Eml6, Echinoderm microtubule-associated protein-like 6 in Mus musculus

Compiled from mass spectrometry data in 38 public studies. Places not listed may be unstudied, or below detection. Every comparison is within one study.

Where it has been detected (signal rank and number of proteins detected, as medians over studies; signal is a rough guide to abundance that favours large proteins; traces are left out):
forearm bone | #260 of 6400 (1 study)
femur | #270 of 6200 (1 study)
calvaria | #230 of 4600 (1 study)
pelvis | #280 of 6100 (1 study)
tenocytes | #500 of 6200 (1 study)
astrocytes | #760 of 6100 (1 study)
retina | #1700 of 6100 (3 studies, 420 to 3900)
forebrain excitatory neurons | #1500 of 4700 (1 study)
sciatic nerve | #1800 of 6700 (2 studies, 1500 to 2200)
γδT17 cells | #1800 of 6100 (1 study)
pluripotent stem cells | #2300 of 7000 (1 study)
cerebellum | #2700 of 6300 (2 studies, 740 to 4700)
brain | #3100 of 7500 (10 studies, middle half 1700 to 3900)
hypothalamus | #3000 of 7100 (2 studies, 1400 to 4700)
NIH-3T3 cells | #2900 of 5700 (1 study)
striatum | #3500 of 7800 (3 studies, 3000 to 5300)
thalamus | #3800 of 8800 (1 study)
midbrain | #3400 of 5100 (1 study)
kidney | #4900 of 11000 (1 study)
liver | #3900 of 6600 (3 studies, 2000 to 5400)
glomeruli | #4800 of 9700 (1 study)
mini-oocytes | #4000 of 6000 (1 study)

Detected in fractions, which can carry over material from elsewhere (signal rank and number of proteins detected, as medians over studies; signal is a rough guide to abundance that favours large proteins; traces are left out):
pluripotent stem cells, chromatin | #750 of 5600 (1 study)
lung, nuclear extract | #1400 of 7400 (1 study)
embryonic stem cells, chromatin | #1600 of 7900 (1 study)

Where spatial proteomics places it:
mitochondrion (UniProt gives cytoplasm and cytoskeleton) | liver

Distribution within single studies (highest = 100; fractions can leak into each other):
brain 100, kidney 64, liver 51

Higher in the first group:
GLP-1RA vs vehicle, in hypothalamus of male diet-induced obese C57BL/6J mice: 1.9x (n=5)
4F mini-oocytes (day 21) vs in vivo fully grown oocytes, in oocyte-like cells (mini-oocytes) induced in culture from mouse embryonic stem cells vs fully grown oocytes collected from ovaries of mice: 1.8x (n=3)
8F mini-oocytes (day 21) vs in vivo fully grown oocytes, in oocyte-like cells (mini-oocytes) induced in culture from mouse embryonic stem cells vs fully grown oocytes collected from ovaries of mice: 1.8x (n=3)

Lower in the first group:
activated vs naive, in primary B cells from mouse lymph nodes: quantified only in Naive (n=3)
LPS and IL-4 (24 h) vs naive, in CD19+ B cells sorted from lymph nodes of adult C57BL/6 mice: quantified only in naive (n=3)
anti-CD40 (40 h) vs naive, in B cells purified from lymph nodes of adult C57BL/6 mice: quantified only in naive (n=3)
anti-CD40 + IL-4 (40 h) vs naive, in B cells purified from lymph nodes of adult C57BL/6 mice: quantified only in naive (n=3)
anti-IgM (40 h) vs naive, in B cells purified from lymph nodes of adult C57BL/6 mice: quantified only in naive (n=3)
anti-IgM + anti-CD40 (40 h) vs naive, in B cells purified from lymph nodes of adult C57BL/6 mice: quantified only in naive (n=3); this study has 2 more such comparisons
monocytic MDSC vs TAM, in purified monocytic myeloid-derived suppressor cells differentiated ex vivo from bone marrow of C57BL/6 mice vs ex vivo differentiated bone marrow-derived myeloid cells of C57BL/6 mice cultured in B16F0-MCSF conditioned medium: 4.4x (n=3)

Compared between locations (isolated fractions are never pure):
kidney vs brain, in Mus musculus: 1.6x lower (n=2)
liver vs brain, in Mus musculus: 2x lower (n=2)